Death-associated protein-like 1.S (dapl1.S) in Xenopus laevis

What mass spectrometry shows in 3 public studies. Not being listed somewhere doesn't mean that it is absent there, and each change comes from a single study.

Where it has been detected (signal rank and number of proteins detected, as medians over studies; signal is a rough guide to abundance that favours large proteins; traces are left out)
* D11 blastomere; no. 290 of 430 (1 study)
* oocytes; no. 1700 of 5100 (1 study)

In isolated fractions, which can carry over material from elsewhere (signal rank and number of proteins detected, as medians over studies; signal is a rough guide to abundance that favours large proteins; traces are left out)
* egg extract, sucrose gradient fraction; no. 530 of 2000 (1 study)